Title: Danio rerio eea1 Early endosome antigen 1

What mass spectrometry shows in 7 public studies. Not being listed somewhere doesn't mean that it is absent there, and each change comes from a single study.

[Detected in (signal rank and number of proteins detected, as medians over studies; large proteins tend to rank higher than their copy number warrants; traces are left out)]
• sperm; rank 130 of 4700 (1 study)
• ventricle; rank 1200 of 5000 (1 study)
• atrium; rank 1300 of 5300 (1 study)
• embryo; rank 1900 of 5700 (2 studies, 480 to 3200)
• larval trunk; rank 2100 of 5700 (1 study)
• liver; rank 2300 of 5200 (1 study)
• larva; rank 2700 of 6000 (1 study)